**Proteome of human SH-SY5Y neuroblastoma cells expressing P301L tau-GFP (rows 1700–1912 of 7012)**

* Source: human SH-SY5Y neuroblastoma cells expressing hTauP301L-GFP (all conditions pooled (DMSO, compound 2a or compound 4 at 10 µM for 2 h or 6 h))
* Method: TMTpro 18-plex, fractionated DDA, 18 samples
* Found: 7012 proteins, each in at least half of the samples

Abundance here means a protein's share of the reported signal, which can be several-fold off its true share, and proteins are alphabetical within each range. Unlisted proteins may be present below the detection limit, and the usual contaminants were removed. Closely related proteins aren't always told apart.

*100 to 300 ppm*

| gene | protein |
| --- | --- |
| ACOT1/ACOT2 | Acyl-coenzyme A thioesterase 1 |
| ANKHD1 | Ankyrin repeat and KH domain-containing protein 1 |
| ATP6V0A1 | V-type proton ATPase 116 kDa subunit a 1 |
| CHMP2A | Charged multivesicular body protein 2a |
| CNRIP1 | CB1 cannabinoid receptor-interacting protein 1 |
| COPZ1 | Coatomer subunit zeta-1 |
| COX7C | Cytochrome c oxidase subunit 7C, mitochondrial |
| CUL5 | Cullin-5 |
| CWC15 | Spliceosome-associated protein CWC15 homolog |
| DCLK1 | Serine/threonine-protein kinase DCLK1 |
| DDX47 | Probable ATP-dependent RNA helicase DDX47 |
| DYNC1LI2 | Cytoplasmic dynein 1 light intermediate chain 2 |
| ERLIN2 | Erlin-2 |
| EXOSC1 | Exosome complex component CSL4 |
| FIP1L1 | Pre-mRNA 3'-end-processing factor FIP1 |
| FLAD1 | FAD synthase |
| FTO | Alpha-ketoglutarate-dependent dioxygenase FTO |
| GNAQ | Guanine nucleotide-binding protein G(q) subunit alpha |
| GPATCH4 | G patch domain-containing protein 4 |
| H1-3 | Histone H1.3 |
| H2AC21 | Histone H2A type 2-B |
| IDI1 | Isopentenyl-diphosphate Delta-isomerase 1 |
| ILK | Scaffold protein ILK |
| IRF2BP1 | Interferon regulatory factor 2-binding protein 1 |
| ITPR1 | Inositol 1,4,5-trisphosphate-gated calcium channel ITPR1 |
| MAB21L1/MAB21L2 | Putative nucleotidyltransferase MAB21L1 |
| MAP2K1 | Dual specificity mitogen-activated protein kinase kinase 1 |
| MLH1 | DNA mismatch repair protein Mlh1 |
| MPHOSPH10 | U3 small nucleolar ribonucleoprotein protein MPP10 |
| MRI1 | Methylthioribose-1-phosphate isomerase |
| NDUFA9 | NADH dehydrogenase [ubiquinone] 1 alpha subcomplex subunit 9, mitochondrial |
| NDUFS5 | NADH dehydrogenase [ubiquinone] iron-sulfur protein 5 |
| NDUFS8 | NADH dehydrogenase [ubiquinone] iron-sulfur protein 8, mitochondrial |
| NELFB | Negative elongation factor B |
| NENF | Neudesin |
| NUP188 | Nucleoporin NUP188 |
| NUP62 | Nuclear pore glycoprotein p62 |
| PCK2 | Phosphoenolpyruvate carboxykinase [GTP], mitochondrial |
| PLCB3 | 1-phosphatidylinositol 4,5-bisphosphate phosphodiesterase beta-3 |
| PPHLN1 | Periphilin-1 |
| PURB | Transcriptional regulator protein Pur-beta |
| QDPR | Dihydropteridine reductase |
| RAB5C | Ras-related protein Rab-5C |
| RPN2 | Dolichyl-diphosphooligosaccharide--protein glycosyltransferase subunit 2 |
| RPRD1A | Regulation of nuclear pre-mRNA domain-containing protein 1A |
| RPRD1B | Regulation of nuclear pre-mRNA domain-containing protein 1B |
| RPS6KB1 | Ribosomal protein S6 kinase beta-1 |
| RTN4 | Reticulon-4 |
| SMAD2 | Mothers against decapentaplegic homolog 2 |
| SNAPC4 | snRNA-activating protein complex subunit 4 |
| SNX2 | Sorting nexin-2 |
| UBE2T | Ubiquitin-conjugating enzyme E2 T |
| VDAC3 | Non-selective voltage-gated ion channel VDAC3 |
| WDR5 | WD repeat-containing protein 5 |
| ZMPSTE24 | CAAX prenyl protease 1 homolog |

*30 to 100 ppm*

| gene name | protein name |
| --- | --- |
| AARSD1 | Alanyl-tRNA editing protein Aarsd1 |
| ACOX1 | Peroxisomal acyl-coenzyme A oxidase 1 |
| AFDN | Afadin |
| AGK | Acylglycerol kinase, mitochondrial |
| AK3 | GTP:AMP phosphotransferase AK3, mitochondrial |
| ANKFY1 | Rabankyrin-5 |
| ARFIP1 | Arfaptin-1 |
| ARMC6 | Armadillo repeat-containing protein 6 |
| ATAD1 | Outer mitochondrial transmembrane helix translocase |
| ATP6V0D1 | V-type proton ATPase subunit d 1 |
| ATP6V1D | V-type proton ATPase subunit D |
| AUP1 | Lipid droplet-regulating VLDL assembly factor AUP1 |
| BAX | Apoptosis regulator BAX |
| BOD1L1 | Biorientation of chromosomes in cell division protein 1-like 1 |
| C9orf78 | Splicing factor C9orf78 |
| CARHSP1 | Calcium-regulated heat-stable protein 1 |
| CARM1 | Histone-arginine methyltransferase CARM1 |
| CBX5 | Chromobox protein homolog 5 |
| CCDC12 | Coiled-coil domain-containing protein 12 |
| CCDC6 | Coiled-coil domain-containing protein 6 |
| CDC27 | Cell division cycle protein 27 homolog |
| CDC40 | Pre-mRNA-processing factor 17 |
| CDK2AP1/CDK2AP2 | Cyclin-dependent kinase 2-associated protein 1 |
| CHMP1A | Charged multivesicular body protein 1a |
| CISD2 | CDGSH iron-sulfur domain-containing protein 2 |
| COA7 | Cytochrome c oxidase assembly factor 7 |
| COPS7B | COP9 signalosome complex subunit 7b |
| CPT1A | Carnitine O-palmitoyltransferase 1, liver isoform |
| CSNK1A1/CSNK1A1L | Casein kinase I isoform alpha |
| CTBP1 | C-terminal-binding protein 1 |
| CWC22 | Pre-mRNA-splicing factor CWC22 homolog |
| CYB5B | Cytochrome b5 type B |
| DCTPP1 | dCTP pyrophosphatase 1 |
| DDX20 | Probable ATP-dependent RNA helicase DDX20 |
| DDX52 | Probable ATP-dependent RNA helicase DDX52 |
| DECR1 | 2,4-dienoyl-CoA reductase [(3E)-enoyl-CoA-producing], mitochondrial |
| DHX57 | Putative ATP-dependent RNA helicase DHX57 |
| DNAJB6 | DnaJ homolog subfamily B member 6 |
| DNAJC11 | DnaJ homolog subfamily C member 11 |
| DNMT3A | DNA (cytosine-5)-methyltransferase 3A |
| DNPH1 | 5-hydroxymethyl-dUMP N-hydrolase |
| DPP9 | Dipeptidyl peptidase 9 |
| EFHD2 | EF-hand domain-containing protein D2 |
| EHMT2 | Histone-lysine N-methyltransferase EHMT2 |
| ELMO1 | Engulfment and cell motility protein 1 |
| ELP2 | Elongator complex protein 2 |
| EMD | Emerin |
| ERO1A | ERO1-like protein alpha |
| ESF1 | ESF1 homolog |
| EXOSC2 | Exosome complex component RRP4 |
| FAM107B | Protein FAM107B |
| FSD1 | Fibronectin type III and SPRY domain-containing protein 1 |
| GAA | Lysosomal alpha-glucosidase |
| GMPR2 | GMP reductase 2 |
| GOSR2 | Golgi SNAP receptor complex member 2 |
| GPSM1 | G-protein-signaling modulator 1 |
| GRSF1 | G-rich sequence factor 1 |
| GSK3A | Glycogen synthase kinase-3 alpha |
| GTF3C2 | General transcription factor 3C polypeptide 2 |
| H3-3A | Histone H3.3 |
| HIBCH | 3-hydroxyisobutyryl-CoA hydrolase, mitochondrial |
| HLTF | Helicase-like transcription factor |
| HM13 | Signal peptide peptidase |
| IMP4 | U3 small nucleolar ribonucleoprotein protein IMP4 |
| INTS1 | Integrator complex subunit 1 |
| IRF2BPL | Probable E3 ubiquitin-protein ligase IRF2BPL |
| JMJD6 | Bifunctional arginine demethylase and lysyl-hydroxylase JMJD6 |
| JPT2 | Jupiter microtubule associated homolog 2 |
| KPNA1 | Importin subunit alpha-5 |
| KRAS | GTPase KRas |
| LMAN1 | Protein ERGIC-53 |
| LSG1 | Large subunit GTPase 1 homolog |
| LSM1 | U6 snRNA-associated Sm-like protein LSm1 |
| MAPK3 | Mitogen-activated protein kinase 3 |
| MARK3 | MAP/microtubule affinity-regulating kinase 3 |
| MFN1 | Mitofusin-1 |
| MICAL1 | [F-actin]-monooxygenase MICAL1 |
| MIX23 | Protein MIX23 |
| MMS19 | MMS19 nucleotide excision repair protein homolog |
| MRPL1 | Large ribosomal subunit protein uL1m |
| MRPL38 | Large ribosomal subunit protein mL38 |
| MRPL58 | Large ribosomal subunit protein mL62 |
| MRPS26 | Small ribosomal subunit protein mS26 |
| MRPS31 | Small ribosomal subunit protein mS31 |
| MRPS7 | Small ribosomal subunit protein uS7m |
| MSI2 | RNA-binding protein Musashi homolog 2 |
| MTAP | S-methyl-5'-thioadenosine phosphorylase |
| MTCH2 | Mitochondrial carrier homolog 2 |
| NAA10 | N-alpha-acetyltransferase 10 |
| NCDN | Neurochondrin |
| NDUFA8 | NADH dehydrogenase [ubiquinone] 1 alpha subcomplex subunit 8 |
| NDUFS6 | NADH dehydrogenase [ubiquinone] iron-sulfur protein 6, mitochondrial |
| NEFL | Neurofilament light polypeptide |
| NELFE | Negative elongation factor E |
| NLN | Neurolysin, mitochondrial |
| NOC4L | Nucleolar complex protein 4 homolog |
| NSUN5 | 28S rRNA (cytosine-C(5))-methyltransferase |
| NT5C2 | Cytosolic purine 5'-nucleotidase |
| NUP160 | Nuclear pore complex protein Nup160 |
| NUP54 | Nucleoporin p54 |
| NUP88 | Nuclear pore complex protein Nup88 |
| OSBP | Oxysterol-binding protein 1 |
| PAIP2 | Polyadenylate-binding protein-interacting protein 2 |
| PAPOLA | Poly(A) polymerase alpha |
| PDCD10 | Programmed cell death protein 10 |
| PDXP | Chronophin |
| PFKL | ATP-dependent 6-phosphofructokinase, liver type |
| PICALM | Phosphatidylinositol-binding clathrin assembly protein |
| PIP4K2C | Phosphatidylinositol 5-phosphate 4-kinase type-2 gamma |
| PLIN3 | Perilipin-3 |
| POLDIP3 | Polymerase delta-interacting protein 3 |
| PPP1CA | Serine/threonine-protein phosphatase PP1-alpha catalytic subunit |
| PPP1R8 | Nuclear inhibitor of protein phosphatase 1 |
| PPP2R5E | Serine/threonine-protein phosphatase 2A 56 kDa regulatory subunit epsilon isoform |
| PQBP1 | Polyglutamine-binding protein 1 |
| PRKAR2B | cAMP-dependent protein kinase type II-beta regulatory subunit |
| PRKCA | Protein kinase C alpha type |
| PRPF38B | Pre-mRNA-splicing factor 38B |
| PTCD3 | Small ribosomal subunit protein mS39 |
| PTPN23 | Tyrosine-protein phosphatase non-receptor type 23 |
| PUM3 | Pumilio homolog 3 |
| RAB3D | Ras-related protein Rab-3D |
| RABEP1 | Rab GTPase-binding effector protein 1 |
| RAP1B/RAP1BL/RAP1A | Ras-related protein Rap-1b |
| RDH11 | Retinol dehydrogenase 11 |
| RFC3 | Replication factor C subunit 3 |
| RIF1 | Telomere-associated protein RIF1 |
| RNASEH2C | Ribonuclease H2 subunit C |
| RPLP1 | Large ribosomal subunit protein P1 |
| RRP1 | Ribosomal RNA processing protein 1 homolog A |
| SBDS | Ribosome maturation protein SBDS |
| SDHB | Succinate dehydrogenase [ubiquinone] iron-sulfur subunit, mitochondrial |
| SEC62 | Translocation protein SEC62 |
| SF3B5 | Splicing factor 3B subunit 5 |
| SFXN3 | Sideroflexin-3 |
| SGPL1 | Sphingosine-1-phosphate lyase 1 |
| SLC25A4 | ADP/ATP translocase 1 |
| SMAP1 | Stromal membrane-associated protein 1 |
| SMARCB1 | SWI/SNF-related matrix-associated actin-dependent regulator of chromatin subfamily B member 1 |
| SNX12 | Sorting nexin-12 |
| SPAG7 | Sperm-associated antigen 7 |
| SUCLG2 | Succinate--CoA ligase [GDP-forming] subunit beta, mitochondrial |
| SYNJ2BP | Synaptojanin-2-binding protein |
| TARS2 | Threonine--tRNA ligase, mitochondrial |
| TFIP11 | Tuftelin-interacting protein 11 |
| THUMPD3 | tRNA (guanine(6)-N(2))-methyltransferase THUMP3 |
| TNPO2 | Transportin-2 |
| TTC4 | Tetratricopeptide repeat protein 4 |
| UBE2C | Ubiquitin-conjugating enzyme E2 C |
| UBE2I | SUMO-conjugating enzyme UBC9 |
| UBE2Q1 | Ubiquitin-conjugating enzyme E2 Q1 |
| UBQLN1 | Ubiquilin-1 |
| UFD1 | Ubiquitin recognition factor in ER-associated degradation protein 1 |
| WASL | Actin nucleation-promoting factor WASL |
| WDR46 | WD repeat-containing protein 46 |
| WDR75 | WD repeat-containing protein 75 |
| ZC2HC1A | Zinc finger C2HC domain-containing protein 1A |
| ZNF207 | BUB3-interacting and GLEBS motif-containing protein ZNF207 |